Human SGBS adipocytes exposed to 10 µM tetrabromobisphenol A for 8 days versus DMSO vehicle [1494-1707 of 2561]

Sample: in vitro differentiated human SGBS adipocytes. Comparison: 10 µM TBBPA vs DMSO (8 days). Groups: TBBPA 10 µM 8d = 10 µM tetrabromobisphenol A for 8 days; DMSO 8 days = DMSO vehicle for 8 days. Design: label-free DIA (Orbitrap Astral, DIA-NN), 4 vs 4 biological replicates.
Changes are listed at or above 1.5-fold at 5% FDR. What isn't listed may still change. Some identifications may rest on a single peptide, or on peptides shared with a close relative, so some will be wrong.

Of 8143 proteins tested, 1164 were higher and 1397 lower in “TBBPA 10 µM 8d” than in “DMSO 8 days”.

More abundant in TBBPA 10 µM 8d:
Gene,Fold change,Replicates agreeing
OGA,1.8×,4/4
ALCAM,1.8×,4/4
AKT1S1,1.8×,4/4
TRMT10A,1.8×,4/4
CAT,1.8×,4/4
SDAD1,1.8×,4/4
KCTD7,1.8×,4/4
WDSUB1,1.8×,4/4
HMGN4,1.8×,4/4
TNC,1.8×,4/4
SMIM7,1.8×,4/4
GNG5,1.8×,4/4
TMEM214,1.8×,4/4
DAGLB,1.8×,4/4
SLC25A21,1.8×,4/4
TMEM50B,1.8×,4/4
TRIM2,1.8×,4/4
TNFSF4,1.8×,4/4
PTGES,1.8×,4/4
RBMXL1,1.8×,4/4
CYFIP2,1.8×,4/4
DPP4,1.8×,4/4
NDEL1,1.7×,4/4
MGAT5,1.7×,4/4
CFDP1,1.7×,4/4
RABAC1,1.7×,4/4
YIF1A,1.7×,4/4
FAM151A,1.7×,4/4
PSAP,1.7×,4/4
RABEP1,1.7×,4/4
UFL1,1.7×,4/4
HMGB2,1.7×,4/4
DHRS7B,1.7×,4/4
ERI1,1.7×,4/4
NIBAN2,1.7×,4/4
TRPV2,1.7×,4/4
VMA21,1.7×,4/4
AEBP1,1.7×,4/4
WDR36,1.7×,4/4
STARD3NL,1.7×,4/4
SORBS2,1.7×,4/4
RPS4Y1,1.7×,4/4
C6orf89,1.7×,4/4
GAR1,1.7×,4/4
CD200,1.7×,4/4
RBM7,1.7×,4/4
PRG4,1.7×,4/4
ARF4,1.7×,4/4
TMPO,1.7×,4/4
RHEB,1.7×,4/4
XAF1,1.7×,4/4
GOT1,1.7×,4/4
BASP1,1.7×,4/4
DNAJC19,1.7×,4/4
SLC25A19,1.7×,4/4
ATP2B2,1.7×,4/4
RAB6A,1.7×,4/4
SLC12A6,1.7×,4/4
MYOF,1.7×,4/4
C9orf72,1.7×,4/4
MANBA,1.7×,4/4
COG8,1.7×,4/4
AP3M2,1.7×,4/4
TMX3,1.7×,4/4
NCAM2,1.7×,4/4
PI4K2A,1.7×,4/4
MON1B,1.7×,4/4
CD58,1.7×,4/4
NRM,1.7×,4/4
SERPINF1,1.7×,4/4
EMC2,1.7×,4/4
NT5DC3,1.7×,4/4
DOCK10,1.7×,4/4
CYP2U1,1.7×,4/4
OARD1,1.7×,4/4
LRRC59,1.7×,4/4
LZTFL1,1.7×,4/4
TRIM47,1.7×,4/4
ITGA7,1.7×,4/4
IRAK4,1.7×,4/4
TMEM68,1.7×,4/4
TASP1,1.7×,4/4
SFXN1,1.7×,4/4
PORCN,1.7×,4/4
HSD17B11,1.7×,4/4
CNRIP1,1.7×,4/4
SLC25A4,1.7×,4/4
AQP7,1.7×,4/4
ACSS1,1.7×,4/4
FILIP1,1.7×,3/3
KRT7,1.7×,4/4
MT-CYB,1.7×,4/4
YIPF2,1.7×,3/3
UGDH,1.7×,4/4
PSME1,1.7×,4/4
PRPF38A,1.7×,4/4
SGCG,1.7×,4/4
MFSD1,1.7×,4/4
TMEM184B,1.7×,4/4
ECI1,1.7×,4/4
ME2,1.7×,4/4
CMAS,1.7×,4/4
NCOA3,1.7×,4/4
TMED1,1.7×,4/4
DCUN1D5,1.7×,4/4
RBM22,1.7×,4/4
ADIRF,1.7×,4/4

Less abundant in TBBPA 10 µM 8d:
Gene name,Fold change,Replicates agreeing
PRR12,1.9×,3/3
UTRN,1.9×,4/4
FUNDC1,1.9×,3/3
FHOD1,1.9×,4/4
SCAP,1.9×,4/4
CRCP,1.9×,3/3
DDHD1,1.9×,4/4
SLC23A2,1.9×,4/4
CHST12,1.9×,2/2
TRIM13,1.9×,4/4
MANBAL,1.9×,4/4
NHERF2,1.9×,4/4
RNPEPL1,1.9×,3/3
TNKS1BP1,1.9×,4/4
MSRB3,1.9×,4/4
RNASEL,1.9×,4/4
TYK2,1.9×,4/4
LPIN3,1.9×,4/4
TAFAZZIN,1.9×,4/4
ATPAF1,1.9×,4/4
TTI2,1.9×,4/4
TIA1,1.9×,4/4
SHMT1,1.9×,4/4
TGFBR2,1.9×,4/4
MRPS18B,1.9×,4/4
PHKA2,1.9×,4/4
NGRN,1.9×,4/4
MRPL39,1.9×,4/4
SKI,1.9×,2/2
PUS10,1.9×,3/3
DAP3,1.9×,4/4
EPS8L2,1.9×,4/4
GCAT,1.9×,4/4
TSTD2,1.9×,2/2
EPHX2,1.9×,4/4
SEL1L3,1.9×,4/4
CSTF2T,1.9×,4/4
PEX26,1.9×,4/4
CMKLR1,1.9×,3/3
POGLUT2,1.9×,4/4
MRPS31,1.9×,4/4
ANTXR1,1.9×,4/4
PABIR1,1.9×,3/3
SOD3,1.9×,4/4
DIPK2A,1.9×,4/4
ZNF609,1.9×,3/3
PLCG1,1.9×,4/4
ENGASE,1.9×,4/4
CPD,1.9×,4/4
GTF2E2,1.9×,4/4
MPP1,1.9×,4/4
KLHL18,1.9×,4/4
SH3BP5L,1.9×,4/4
MTERF4,1.9×,4/4
PTBP2,1.9×,4/4
TMX2,1.9×,4/4
RPS6KA4,1.9×,4/4
PRKACA,1.9×,4/4
PDP2,1.9×,4/4
RWDD2B,1.9×,4/4
SELENBP1,1.9×,4/4
ABCD1,1.9×,4/4
CCDC28A,1.9×,4/4
CDK2,1.9×,4/4
CAPRIN1,1.9×,4/4
AVEN,1.9×,4/4
USP6NL,1.9×,4/4
ZCRB1,1.9×,3/3
RYBP,1.9×,4/4
SULT1A1,1.9×,4/4
EIF4E3,1.9×,4/4
NDUFV3,1.9×,4/4
SCUBE3,1.9×,4/4
HDHD5,1.9×,4/4
CKB,1.9×,4/4
MESD,1.9×,4/4
MRPS7,1.9×,4/4
FASTKD5,1.9×,4/4
PRXL2B,1.9×,4/4
NUDCD3,1.9×,4/4
BACE1,1.9×,4/4
KIAA0513,1.9×,4/4
SCO2,1.9×,4/4
MRPS35,1.9×,4/4
SAC3D1,1.9×,3/3
P2RY12,1.9×,4/4
ACTR6,1.8×,4/4
STYX,1.8×,4/4
PAPSS1,1.8×,4/4
TMT1A,1.8×,4/4
GFOD1,1.8×,4/4
SMIM8,1.8×,4/4
DLG5,1.8×,4/4
SESTD1,1.8×,4/4
CDK6,1.8×,4/4
ZFAND6,1.8×,4/4
NFIX,1.8×,4/4
MVK,1.8×,4/4
PALM2AKAP2,1.8×,4/4
TMBIM6,1.8×,4/4
ACAP3,1.8×,4/4
UBE2D1,1.8×,4/4
C6orf120,1.8×,4/4
STK17A,1.8×,4/4
TRPS1,1.8×,4/4
PPTC7,1.8×,4/4
EPB41,1.8×,4/4